**Caenorhabditis elegans CELE_Y54H5A.2 (Protein HGH1 homolog)**

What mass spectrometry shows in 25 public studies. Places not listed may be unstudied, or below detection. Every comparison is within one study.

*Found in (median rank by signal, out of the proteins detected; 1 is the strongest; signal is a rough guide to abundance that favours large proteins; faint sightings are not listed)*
- larva: rank 1200 of 3300 (1 study)
- young adult: rank 1600 of 5200 (2 studies, 530 to 2700)
- embryo: rank 1100 of 1900 (1 study)
- adult worm: rank 1200 of 2100 (1 study)
- whole animal: rank 1900 of 4700 (4 studies, 1300 to 2300)
- gonad: rank 1500 of 2500 (1 study)
- whole body: rank 2100 of 4900 (6 studies, 770 to 2900)
- whole organism: rank 2000 of 4100 (6 studies, 1300 to 2400)
- dauer larva: rank 2000 of 3100 (1 study)

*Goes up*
- L3 larvae (exiting dauer) vs dauer larvae — whole daf-2(e1370) mutant Caenorhabditis elegans larvae — 4.4x (n=3)
- ncl-1 RNAi vs control RNAi at adult day 2 — whole adult Caenorhabditis elegans worms fed E. coli HT115 — 1.5x (n=5)
- ncl-1 RNAi vs control RNAi at adult day 6 — whole adult Caenorhabditis elegans worms fed E. coli HT115 — 1.7x (n=5)
- ncl-1 RNAi vs control RNAi at adult day 12 — whole adult Caenorhabditis elegans worms fed E. coli HT115 — 1.6x (n=5)

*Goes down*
- UV-B (60 mJ/cm2, 6 h) vs mock treatment — whole L1 larvae of Caenorhabditis elegans (wild type N2) — 1.6x (n=5)
- UV-B (60 mJ/cm2, 6 h) vs mock treatment — whole L1 larvae of Caenorhabditis elegans lin-52(n771) mutants — 1.8x (n=5)
- day 6 vs day 0, wild type — insoluble protein aggregates from Caenorhabditis elegans — 1.9x (n=3)

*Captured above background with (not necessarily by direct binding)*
- Sip1 pull-down vs pre-immune serum control, at 20 °C — antiserum co-immunoprecipitations from lysate of mixed-stage Caenorhabditis elegans worms — quantified only in Sip1 20 °C (n=3)
- Hsp16.2 pull-down vs pre-immune serum control, at 20 °C — antiserum co-immunoprecipitations from lysate of mixed-stage Caenorhabditis elegans worms — quantified only in Hsp16.2 20 °C (n=3)

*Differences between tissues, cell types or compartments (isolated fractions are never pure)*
- gonad vs intestine, tissue pooled from five worms — Caenorhabditis elegans — 6.5x higher (n=4)